# Eukaryotic translation initiation factor 4E1 (eIF4E1), Drosophila melanogaster

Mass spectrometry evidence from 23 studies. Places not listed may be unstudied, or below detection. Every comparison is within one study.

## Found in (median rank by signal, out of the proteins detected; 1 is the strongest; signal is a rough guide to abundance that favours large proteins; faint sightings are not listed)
testis [no. 600 of 5700 (1 study)]
preblastoderm embryo extract [no. 400 of 2500 (1 study)]
embryo [no. 320 of 1600 (1 study)]
S2 cells [no. 480 of 1400 (1 study)]
S2 cells (Drosophila melanogaster with Cricket paralysis virus) [no. 500 of 1400 (1 study)]
midgut [no. 740 of 1900 (2 studies, 620 to 850)]
whole body [no. 950 of 3100 (3 studies, 610 to 1600)]
S2R+ cells [no. 1300 of 4200 (1 study)]
head [no. 1500 of 5300 (3 studies, 1400 to 1700)]
prepupa [no. 1800 of 6900 (1 study)]
flight muscle [no. 1000 of 2200 (1 study)]
larva [no. 1600 of 5100 (2 studies, 920 to 2300)]

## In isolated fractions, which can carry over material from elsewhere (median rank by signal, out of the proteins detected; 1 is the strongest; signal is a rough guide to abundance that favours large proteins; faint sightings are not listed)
L2-4 cells, chromatin [no. 230 of 3400 (1 study)]
embryo, nucleus [no. 250 of 3600 (1 study)]
S2 cells, lipid droplets [no. 440 of 4100 (1 study)]
L2-4 cells, final pellet [no. 410 of 3300 (1 study)]
L2-4 cells, soluble nuclear extract [no. 550 of 3800 (1 study)]
L2-4 cells, membranes [no. 580 of 3900 (1 study)]
L2-4 cells, cytoplasm [no. 630 of 3300 (1 study)]

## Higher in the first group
salm knockdown vs wild type, in indirect flight muscles of adult Drosophila melanogaster: 2.5× (n=2)

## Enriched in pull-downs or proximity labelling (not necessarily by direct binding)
cytosolic V5-TurboID vs lacZ without TurboID, in NeutrAvidin pull-downs of biotinylated proteins from fat body of Drosophila melanogaster larvae 0 h after wing imaginal disc ablation: 7.7× (n=3)
cytosolic V5-TurboID vs lacZ without TurboID, in NeutrAvidin pull-downs of biotinylated proteins from fat body of non-ablated Drosophila melanogaster larvae, sampled at the 0 h time point: 56× (n=3)
Hrp48-GFP pull-down vs GFP alone, in anti-GFP pull-downs from ovaries of transgenic Drosophila melanogaster flies: 10× (n=3)
Vasa-GFP pull-down vs GFP alone, in anti-GFP pull-downs from ovaries of transgenic Drosophila melanogaster flies: 8× (n=3)
Cmb:GFP with GFP nanobody-TurboID vs flies without Cmb:GFP, in streptavidin pull-downs from testes lysates of Drosophila expressing GFP nanobody-TurboID: 3.8× (n=3)
5' cap0 dsRNA vs 5' hydroxyl dsRNA, in nucleic acid affinity pull-downs from lysates of whole Drosophila melanogaster flies: 47× (n=3)

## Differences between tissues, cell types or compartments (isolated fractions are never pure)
jump muscle vs flight muscle, in Drosophila melanogaster: 1.9× higher (n=2)